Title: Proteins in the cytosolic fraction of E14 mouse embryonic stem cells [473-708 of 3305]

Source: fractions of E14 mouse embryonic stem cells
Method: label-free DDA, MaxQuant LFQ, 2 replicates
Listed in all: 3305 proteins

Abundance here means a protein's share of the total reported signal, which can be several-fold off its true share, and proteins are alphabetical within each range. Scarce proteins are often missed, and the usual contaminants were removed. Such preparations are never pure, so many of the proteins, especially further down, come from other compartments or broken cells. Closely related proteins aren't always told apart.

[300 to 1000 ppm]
ATP-binding cassette sub-family F member 2 (Abcf2) [Q99LE6]
Actin-like protein 6A (Actl6a) [Q9Z2N8]; usual location: nucleus
THO complex subunit 4 (Alyref) [O08583]; usual location: nucleus and cytoplasm
AP-2 complex subunit alpha-2 (Ap2a2) [P17427]; usual location: cell membrane and membrane
DNA repair nuclease/redox regulator APEX1 (Apex1) [P28352]; usual location: nucleus and nucleolus
Apoptosis inhibitor 5 (Api5) [O35841]; usual location: nucleus and cytoplasm
ADP-ribosylation factor 1 (Arf1/Arf3/Arf2) [P84078]; usual location: Golgi and synapse
V-type proton ATPase subunit B, brain isoform (Atp6v1b2) [P62814]; usual location: apical cell membrane and melanosome
Ataxin-2-like protein (Atxn2l) [Q7TQH0]; usual location: membrane and cytoplasm
Branched-chain-amino-acid aminotransferase, cytosolic (Bcat1) [P24288]; usual location: cytoplasm
Cell division cycle 5-like protein (Cdc5l) [Q6A068]; usual location: nucleus and cytoplasm
Cyclin-dependent kinase 1 (Cdk1) [P11440]; usual location: nucleus and cytoplasm
Protein CDV3 (Cdv3) [Q4VAA2]; usual location: cytoplasm
Calponin-3 (Cnn3) [Q9DAW9]
Coatomer subunit beta (Copb1) [Q9JIF7]; usual location: cytoplasm and Golgi
Coatomer subunit beta' (Copb2) [O55029]; usual location: cytoplasm and cytosol
Coatomer subunit gamma-1 (Copg1) [Q9QZE5]; usual location: cytoplasm and cytosol
COP9 signalosome complex subunit 4 (Cops4) [O88544]; usual location: cytoplasm and nucleus
Coronin-1C (Coro1c) [Q9WUM4]; usual location: cell membrane and cell projection
Cold shock domain-containing protein E1 (Csde1) [Q91W50]; usual location: cytoplasm and stress granule
Cathepsin D (Ctsd) [P18242]; usual location: lysosome and melanosome
ATP-dependent RNA helicase DDX42 (Ddx42) [Q810A7]; usual location: cytoplasm and nucleus
Probable ATP-dependent RNA helicase DDX6 (Ddx6) [P54823]; usual location: cytoplasm and p-body
Exosome complex exonuclease RRP44 (Dis3) [Q9CSH3]; usual location: cytoplasm and nucleus
DnaJ homolog subfamily A member 1 (Dnaja1) [P63037]; usual location: membrane and cytoplasm
Dynamin-1-like protein (Dnm1l) [Q8K1M6]; usual location: cytoplasm and cytosol
Eukaryotic translation initiation factor 1A, X-chromosomal (Eif1ax) [Q8BMJ3]; usual location: cytoplasm
Eukaryotic translation initiation factor 3 subunit H (Eif3h) [Q91WK2]; usual location: cytoplasm
Eukaryotic translation initiation factor 3 subunit J-B (Eif3j2/Eif3j1) [Q66JS6]; usual location: cytoplasm
Eukaryotic translation initiation factor 3 subunit K (Eif3k) [Q9DBZ5]; usual location: nucleus and cytoplasm
Eukaryotic translation initiation factor 3 subunit M (Eif3m) [Q99JX4]; usual location: cytoplasm
Eukaryotic translation initiation factor 6 (Eif6) [O55135]; usual location: cytoplasm and nucleus
Elongin-B (Elob) [P62869]; usual location: nucleus
Phenylalanine--tRNA ligase alpha subunit (Farsa) [Q8C0C7]; usual location: cytoplasm
Fumarate hydratase, mitochondrial (Fh) [P97807]; usual location: mitochondrion and cytoplasm
Filamin-C (Flnc) [Q8VHX6]; usual location: cytoplasm and membrane
Ras GTPase-activating protein-binding protein 2 (G3bp2) [P97379]; usual location: cytoplasm and stress granule
ATPase GET3 (Get3) [O54984]; usual location: cytoplasm and endoplasmic reticulum
Guanine nucleotide-binding protein-like 3 (Gnl3) [Q8CI11]; usual location: nucleus and nucleolus
Host cell factor 1 (Hcfc1) [Q61191]; usual location: nucleus and cytoplasm
Vigilin (Hdlbp) [Q8VDJ3]; usual location: cytoplasm and nucleus
Hydroxymethylglutaryl-CoA synthase, cytoplasmic (Hmgcs1) [Q8JZK9]; usual location: cytoplasm
Isocitrate dehydrogenase [NADP] cytoplasmic (Idh1) [O88844]; usual location: cytoplasm and cytosol
Interleukin enhancer-binding factor 2 (Ilf2) [Q9CXY6]; usual location: nucleus and nucleolus
Interleukin enhancer-binding factor 3 (Ilf3) [Q9Z1X4]; usual location: nucleus and nucleolus
Importin subunit alpha-4 (Kpna3) [O35344]; usual location: cytoplasm and nucleus
LIM and SH3 domain protein 1 (Lasp1) [Q61792]; usual location: cytoplasm and cell cortex
Microtubule-associated protein 4 (Map4) [P27546]; usual location: cytoplasm and cytoskeleton
Microtubule-associated protein RP/EB family member 1 (Mapre1) [Q61166]; usual location: cytoplasm and cytoskeleton
Moesin (Msn) [P26041]; usual location: cell membrane and cytoplasm
Monofunctional C1-tetrahydrofolate synthase, mitochondrial (Mthfd1l) [Q3V3R1]; usual location: mitochondrion
Nucleolar and coiled-body phosphoprotein 1 (Nolc1) [E9Q5C9]; usual location: nucleus and nucleolus
Nuclear mitotic apparatus protein 1 (Numa1) [E9Q7G0]; usual location: nucleus and nucleoplasm
Nuclear transport factor 2 (Nutf2) [P61971]; usual location: cytoplasm and cytosol
Obg-like ATPase 1 (Ola1) [Q9CZ30]; usual location: cytoplasm and nucleus
Pyruvate dehydrogenase E1 component subunit beta, mitochondrial (Pdhb) [Q9D051]; usual location: mitochondrion
Peptidyl-prolyl cis-trans isomerase B (Ppib) [P24369]; usual location: endoplasmic reticulum and melanosome
Prolyl endopeptidase (Prep) [Q9QUR6]; usual location: cytoplasm
Proteasome subunit beta type-4 (Psmb4) [P99026]; usual location: cytoplasm and nucleus
Proteasome subunit beta type-7 (Psmb7) [P70195]; usual location: cytoplasm and nucleus
Ribonuclease inhibitor (Rnh1) [Q91VI7]; usual location: cytoplasm and nucleus
Replication protein A 70 kDa DNA-binding subunit (Rpa1) [Q8VEE4]; usual location: nucleus and pml body
Large ribosomal subunit protein eL29 (Rpl29) [P47915]; usual location: cytoplasm
Large ribosomal subunit protein eL43 (Rpl37a) [P61514]; usual location: cytoplasm
Dolichyl-diphosphooligosaccharide--protein glycosyltransferase subunit 1 (Rpn1) [Q91YQ5]; usual location: endoplasmic reticulum
S-phase kinase-associated protein 1 (Skp1) [Q9WTX5]
Amino acid transporter heavy chain SLC3A2 (Slc3a2) [P10852]; usual location: apical cell membrane and cell membrane
Structural maintenance of chromosomes protein 2 (Smc2) [Q8CG48]; usual location: nucleus and cytoplasm
U2 small nuclear ribonucleoprotein A' (Snrpa1) [P57784]; usual location: nucleus
Small nuclear ribonucleoprotein Sm D1 (Snrpd1) [P62315]; usual location: cytoplasm and cytosol
Small nuclear ribonucleoprotein Sm D2 (Snrpd2) [P62317]; usual location: cytoplasm and cytosol
Small nuclear ribonucleoprotein Sm D3 (Snrpd3) [P62320]; usual location: cytoplasm and cytosol
Serine/arginine repetitive matrix protein 2 (Srrm2) [Q8BTI8]; usual location: nucleus
Serrate RNA effector molecule homolog (Srrt) [Q99MR6]; usual location: nucleus and nucleoplasm
Serine/arginine-rich splicing factor 3 (Srsf3) [P84104]; usual location: nucleus and cytoplasm
FACT complex subunit SSRP1 (Ssrp1) [Q08943]; usual location: nucleus and chromosome
TAR DNA-binding protein 43 (Tardbp) [Q921F2]; usual location: nucleus and cytoplasm
Transferrin receptor protein 1 (Tfrc) [Q62351]; usual location: cell membrane and melanosome
Tight junction protein 2 (Tjp2) [Q9Z0U1]; usual location: cell junction and adherens junction
Tripeptidyl-peptidase 2 (Tpp2) [Q64514]; usual location: cytoplasm and nucleus
E3 ubiquitin-protein ligase TRIP12 (Trip12) [G5E870]; usual location: nucleus and nucleoplasm
Tubulin alpha-1A chain (Tuba1a) [P68369]; usual location: cytoplasm and cytoskeleton
Tubulin beta-2B chain (Tubb2b) [Q9CWF2]; usual location: cytoplasm and cytoskeleton
Tubulin beta-6 chain (Tubb6) [Q922F4]; usual location: cytoplasm and cytoskeleton
Thioredoxin reductase 1, cytoplasmic (Txnrd1) [Q9JMH6]; usual location: cytoplasm
Splicing factor U2AF 65 kDa subunit (U2af2) [P26369]; usual location: nucleus
SUMO-conjugating enzyme UBC9 (Ube2i) [P63280]; usual location: nucleus and cytoplasm
Ubiquitin-conjugating enzyme E2 K (Ube2k) [P61087]; usual location: cytoplasm
Ubiquitin-conjugating enzyme E2 L3 (Ube2l3) [P68037]; usual location: nucleus and cytoplasm
Non-selective voltage-gated ion channel VDAC1 (Vdac1) [Q60932]; usual location: mitochondrion and cell membrane
Vacuolar protein sorting-associated protein 35 (Vps35) [Q9EQH3]; usual location: cytoplasm and membrane
Tryptophan--tRNA ligase, cytoplasmic (Wars1) [P32921]; usual location: cytoplasm
Xaa-Pro aminopeptidase 1 (Xpnpep1) [Q6P1B1]; usual location: cytoplasm and cytosol

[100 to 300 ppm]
ATP-binding cassette sub-family F member 1 (Abcf1) [Q6P542]; usual location: cytoplasm and nucleus
Actin-related protein 2 (Actr2) [P61161]; usual location: cytoplasm and cytoskeleton
Afadin (Afdn) [Q9QZQ1]; usual location: cell junction and adherens junction
Aminoacyl tRNA synthase complex-interacting multifunctional protein 2 (Aimp2) [Q8R010]; usual location: cytoplasm and cytosol
Aldo-keto reductase family 1 member A1 (Akr1a1) [Q9JII6]; usual location: cytoplasm and cytosol
Alpha-aminoadipic semialdehyde dehydrogenase (Aldh7a1) [Q9DBF1]; usual location: cytoplasm and cytosol
Acidic leucine-rich nuclear phosphoprotein 32 family member E (Anp32e) [P97822]; usual location: cytoplasm and nucleus
Actin-related protein 2/3 complex subunit 2 (Arpc2) [Q9CVB6]; usual location: cytoplasm and cytoskeleton
Argininosuccinate synthase (Ass1) [P16460]; usual location: cytoplasm and cytosol
Mitotic checkpoint protein BUB3 (Bub3) [Q9WVA3]; usual location: nucleus and chromosome
eIF5-mimic protein 2 (Bzw1) [Q9CQC6]
Complement component 1 Q subcomponent-binding protein, mitochondrial (C1qbp) [O35658]; usual location: mitochondrion and nucleus
F-actin-capping protein subunit alpha-2 (Capza2) [P47754]
Carbonyl reductase [NADPH] 1 (Cbr1) [P48758]; usual location: cytoplasm
Anamorsin (Ciapin1) [Q8WTY4]; usual location: cytoplasm and nucleus
Chloride intracellular channel protein 4 (Clic4) [Q9QYB1]; usual location: cytoplasm and cytoskeleton
Clustered mitochondria protein homolog (Cluh) [Q5SW19]; usual location: cytoplasm and cytoplasmic granule
Cytosolic non-specific dipeptidase (Cndp2) [Q9D1A2]; usual location: cytoplasm
CCR4-NOT transcription complex subunit 1 (Cnot1) [Q6ZQ08]; usual location: cytoplasm and p-body
NADH-cytochrome b5 reductase 3 (Cyb5r3) [Q9DCN2]; usual location: endoplasmic reticulum and mitochondrion
Acyl-CoA-binding protein (Dbi) [P31786]; usual location: endoplasmic reticulum and Golgi
Dephospho-CoA kinase domain-containing protein (Dcakd) [Q8BHC4]
D-dopachrome decarboxylase (Ddt) [O35215]; usual location: cytoplasm
Probable ATP-dependent RNA helicase DDX17 (Ddx17) [Q501J6]; usual location: nucleus and nucleolus
ATP-dependent RNA helicase DDX39A (Ddx39a) [Q8VDW0]; usual location: nucleus and cytoplasm
DnaJ homolog subfamily A member 2 (Dnaja2) [Q9QYJ0]; usual location: membrane
DnaJ homolog subfamily C member 2 (Dnajc2) [P54103]; usual location: nucleus and cytoplasm
DnaJ homolog subfamily C member 8 (Dnajc8) [Q6NZB0]; usual location: nucleus
Aspartyl aminopeptidase (Dnpep) [Q9Z2W0]; usual location: cytoplasm
Developmental pluripotency-associated protein 5A (Dppa5a) [Q9CQS7]; usual location: cytoplasm
Protein dpy-30 homolog (Dpy30) [Q99LT0]; usual location: nucleus and Golgi
Dynein light chain 2, cytoplasmic (Dynll2) [Q9D0M5]; usual location: cytoplasm and cytoskeleton
Enhancer of mRNA-decapping protein 4 (Edc4) [Q3UJB9]; usual location: cytoplasm and p-body
Eukaryotic translation initiation factor 1 (Eif1) [P48024]; usual location: cytoplasm
Eukaryotic translation initiation factor 4E (Eif4e) [P63073]; usual location: cytoplasm and p-body
Eukaryotic translation initiation factor 4 gamma 2 (Eif4g2) [Q62448]
Eukaryotic translation initiation factor 5 (Eif5) [P59325]; usual location: cytoplasm
Eukaryotic translation initiation factor 5B (Eif5b) [Q05D44]; usual location: cytoplasm
Zinc phosphodiesterase ELAC protein 2 (Elac2) [Q80Y81]; usual location: mitochondrion and nucleus
ELAV-like protein 1 (Elavl1) [P70372]; usual location: cytoplasm and nucleus
Elongin-C (Eloc) [P83940]; usual location: nucleus
Elongator complex protein 1 (Elp1) [Q7TT37]; usual location: cytoplasm and nucleus
Protein enabled homolog (Enah) [Q03173]; usual location: cytoplasm and cytoskeleton
Electron transfer flavoprotein subunit alpha, mitochondrial (Etfa) [Q99LC5]; usual location: mitochondrion
Electron transfer flavoprotein subunit beta (Etfb) [Q9DCW4]; usual location: mitochondrion
Fatty acid-binding protein, heart (Fabp3) [P11404]; usual location: cytoplasm
Fatty acid-binding protein 5 (Fabp5) [Q05816]; usual location: cytoplasm and nucleus
Peptidyl-prolyl cis-trans isomerase FKBP1A (Fkbp1a) [P26883]; usual location: cytoplasm and cytosol
pre-rRNA 2'-O-ribose RNA methyltransferase FTSJ3 (Ftsj3) [Q9DBE9]; usual location: nucleus and nucleolus
Glutamine--fructose-6-phosphate aminotransferase [isomerizing] 2 (Gfpt2) [Q9Z2Z9]
Glyoxalase domain-containing protein 4 (Glod4) [Q9CPV4]; usual location: mitochondrion
GrpE protein homolog 1, mitochondrial (Grpel1) [Q99LP6]; usual location: mitochondrion
General transcription factor II-I (Gtf2i) [Q9ESZ8]; usual location: cytoplasm and nucleus
Histidine--tRNA ligase, cytoplasmic (Hars1) [Q61035]; usual location: cytoplasm
Histone deacetylase 1 (Hdac1) [O09106]; usual location: nucleus
Heat shock 70 kDa protein 14 (Hspa14) [Q99M31]; usual location: cytoplasm and cytosol
Insulin-degrading enzyme (Ide) [Q9JHR7]; usual location: cytoplasm and cytosol
Protein IMPACT (Impact) [O55091]; usual location: cytoplasm
Inositol-3-phosphate synthase 1 (Isyna1) [Q9JHU9]; usual location: cytoplasm
Jupiter microtubule associated homolog 2 (Jpt2) [Q6PGH2]; usual location: cytoplasm and nucleus
Kinesin-1 heavy chain (Kif5b) [Q61768]; usual location: cytoplasm and cytoskeleton
Ribosomal biogenesis protein LAS1L (Las1l) [A2BE28]; usual location: nucleus and nucleolus
Protein lin-28 homolog A (Lin28a) [Q8K3Y3]; usual location: cytoplasm and rough endoplasmic reticulum
Leukotriene A-4 hydrolase (Lta4h) [P24527]; usual location: cytoplasm
Cell growth-regulating nucleolar protein (Lyar) [Q08288]; usual location: nucleus and nucleolus
Microtubule-associated protein 1B (Map1b) [P14873]; usual location: cytoplasm and cytoskeleton
Methionine adenosyltransferase 2 subunit beta (Mat2b) [Q99LB6]
S-methyl-5'-thioadenosine phosphorylase (Mtap) [Q9CQ65]; usual location: cytoplasm and nucleus
Exosome RNA helicase MTR4 (Mtrex) [Q9CZU3]; usual location: nucleus and nucleoplasm
Myosin-9 (Myh9) [Q8VDD5]; usual location: cytoplasm and cytoskeleton
Nicotinamide phosphoribosyltransferase (Nampt) [Q99KQ4]; usual location: nucleus and cytoplasm
Condensin complex subunit 1 (Ncapd2) [Q8K2Z4]; usual location: nucleus and cytoplasm
Na(+)/H(+) exchange regulatory cofactor NHE-RF1 (Nherf1) [P70441]; usual location: cytoplasm and apical cell membrane
Omega-amidase NIT2 (Nit2) [Q9JHW2]; usual location: cytoplasm
Nucleolar protein 56 (Nop56) [Q9D6Z1]; usual location: nucleus and nucleolus
Vesicle-fusing ATPase (Nsf) [P46460]; usual location: cytoplasm
Nuclear pore complex protein Nup93 (Nup93) [Q8BJ71]; usual location: nucleus and nuclear pore complex
UDP-N-acetylglucosamine--peptide N-acetylglucosaminyltransferase 110 kDa subunit (Ogt) [Q8CGY8]; usual location: cytoplasm and nucleus
Ubiquitin thioesterase OTUB1 (Otub1) [Q7TQI3]; usual location: cytoplasm
28 kDa heat- and acid-stable phosphoprotein (Pdap1) [Q3UHX2]
Programmed cell death protein 5 (Pdcd5) [P56812]
Programmed cell death 6-interacting protein (Pdcd6ip) [Q9WU78]; usual location: cytoplasm and cytosol
Pyruvate dehydrogenase E1 component subunit alpha, somatic form, mitochondrial (Pdha1) [P35486]; usual location: mitochondrion
PDZ and LIM domain protein 1 (Pdlim1) [O70400]; usual location: cytoplasm and cytoskeleton
Retrotransposon-derived protein PEG10 (Peg10) [Q7TN75]; usual location: extracellular vesicle membrane and cytoplasm
ATP-dependent 6-phosphofructokinase, platelet type (Pfkp) [Q9WUA3]; usual location: cytoplasm
Prohibitin-2 (Phb2) [O35129]; usual location: mitochondrion and cytoplasm
Presequence protease, mitochondrial (Pitrm1) [Q8K411]; usual location: mitochondrion
Perilipin-3 (Plin3) [Q9DBG5]; usual location: lipid droplet and endosome membrane
Protein PML (Pml) [Q60953]; usual location: nucleus and nucleoplasm
DNA-directed RNA polymerase II subunit RPB1 (Polr2a) [P08775]; usual location: nucleus and cytoplasm
Protein phosphatase 1G (Ppm1g) [Q61074]; usual location: nucleus and membrane
Serine/threonine-protein phosphatase 2A 55 kDa regulatory subunit B alpha isoform (Ppp2r2a) [Q6P1F6]
Phosphoribosyl pyrophosphate synthase-associated protein 2 (Prpsap2) [Q8R574]
Protein PRRC2C (Prrc2c) [Q3TLH4]; usual location: cytoplasm and stress granule
26S proteasome non-ATPase regulatory subunit 5 (Psmd5) [Q8BJY1]
26S proteasome non-ATPase regulatory subunit 8 (Psmd8) [Q9CX56]
Proteasome activator complex subunit 3 (Psme3) [P61290]; usual location: nucleus and cytoplasm
Poly(U)-binding-splicing factor PUF60 (Puf60) [Q3UEB3]; usual location: nucleus
Ras-related protein Rab-11B (Rab11b/Rab11a) [P46638]; usual location: recycling endosome membrane and cytoplasmic vesicle
Ras-related protein Rab-6A (Rab6a/Rab6b) [P35279]; usual location: Golgi and cytoplasmic vesicle
Ras-related protein Rab-7a (Rab7a) [P51150]; usual location: cytoplasmic vesicle and phagosome membrane
Ras-related C3 botulinum toxin substrate 1 (Rac1/Rac2/Rac3) [P63001]; usual location: cell membrane and melanosome
DNA repair protein RAD50 (Rad50) [P70388]; usual location: nucleus and chromosome
Ribosomal L1 domain-containing protein 1 (Rsl1d1) [Q8BVY0]; usual location: nucleus and nucleolus
Succinate dehydrogenase [ubiquinone] flavoprotein subunit, mitochondrial (Sdha) [Q8K2B3]; usual location: mitochondrion
Septin-11 (Septin11) [Q8C1B7]; usual location: cytoplasm and cytoskeleton
Septin-2 (Septin2) [P42208]; usual location: cytoplasm and cytoskeleton
Septin-7 (Septin7) [O55131]; usual location: cytoplasm and chromosome
Splicing factor 1 (Sf1) [Q64213]; usual location: nucleus
Splicing factor 3A subunit 3 (Sf3a3) [Q9D554]; usual location: nucleus
Solute carrier family 25 member 3 (Slc25a3) [Q8VEM8]; usual location: mitochondrion
Solute carrier family 2, facilitated glucose transporter member 3 (Slc2a3) [P32037]; usual location: cell membrane and perikaryon
SWI/SNF complex subunit SMARCC1 (Smarcc1) [P97496]; usual location: nucleus and cytoplasm
Structural maintenance of chromosomes protein 3 (Smc3) [Q9CW03]; usual location: nucleus and chromosome
Structural maintenance of chromosomes protein 4 (Smc4) [Q8CG47]; usual location: nucleus and cytoplasm
U1 small nuclear ribonucleoprotein 70 kDa (Snrnp70) [Q62376]; usual location: nucleus and nucleoplasm
Serine/arginine-rich splicing factor 1 (Srsf1) [Q6PDM2]; usual location: cytoplasm and nucleus
Activated RNA polymerase II transcriptional coactivator p15 (Sub1) [P11031]; usual location: nucleus
Transcription elongation factor SPT5 (Supt5h) [O55201]; usual location: nucleus
Transcription elongation factor SPT6 (Supt6h) [Q62383]; usual location: nucleus
Transgelin (Tagln) [P37804]; usual location: cytoplasm
Transportin-3 (Tnpo3) [Q6P2B1]; usual location: nucleus and cytoplasm
Mitochondrial import receptor subunit TOM34 (Tomm34) [Q9CYG7]; usual location: cytoplasm and mitochondrion
E3 ubiquitin/ISG15 ligase TRIM25 (Trim25) [Q61510]; usual location: cytoplasm and stress granule
Multifunctional methyltransferase subunit TRM112-like protein (Trmt112) [Q9DCG9]; usual location: nucleus and nucleoplasm
Translin (Tsn) [Q62348]; usual location: cytoplasm and nucleus
Thioredoxin-like protein 1 (Txnl1) [Q8CDN6]; usual location: cytoplasm and nucleus
Ubiquitin-conjugating enzyme E2 variant 1 (Ube2v1) [Q9CZY3]; usual location: nucleus
Ubiquitin conjugation factor E4 B (Ube4b) [Q9ES00]; usual location: cytoplasm and nucleus
Ubiquilin-1 (Ubqln1) [Q8R317]; usual location: nucleus and cytoplasm
UBX domain-containing protein 1 (Ubxn1) [Q922Y1]; usual location: cytoplasm
Ubiquitin carboxyl-terminal hydrolase isozyme L1 (Uchl1) [Q9R0P9]; usual location: cytoplasm and endoplasmic reticulum
Ubiquitin carboxyl-terminal hydrolase isozyme L3 (Uchl3/Uchl4) [Q9JKB1]; usual location: cytoplasm
Ubiquitin carboxyl-terminal hydrolase isozyme L5 (Uchl5) [Q9WUP7]; usual location: cytoplasm and nucleus
UDP-glucose:glycoprotein glucosyltransferase 1 (Uggt1) [Q6P5E4]; usual location: endoplasmic reticulum
General vesicular transport factor p115 (Uso1) [Q9Z1Z0]; usual location: cytoplasm and cytosol
Ubiquitin carboxyl-terminal hydrolase 10 (Usp10) [P52479]; usual location: cytoplasm and nucleus
Vesicle-associated membrane protein-associated protein A (Vapa) [Q9WV55]; usual location: endoplasmic reticulum and cell membrane
Non-selective voltage-gated ion channel VDAC2 (Vdac2) [Q60930]; usual location: mitochondrion and membrane
Ribosome biogenesis protein WDR12 (Wdr12) [Q9JJA4]; usual location: nucleus and nucleolus
Methylosome protein WDR77 (Wdr77) [Q99J09]; usual location: nucleus and cytoplasm
X-ray repair cross-complementing protein 5 (Xrcc5) [P27641]; usual location: nucleus and nucleolus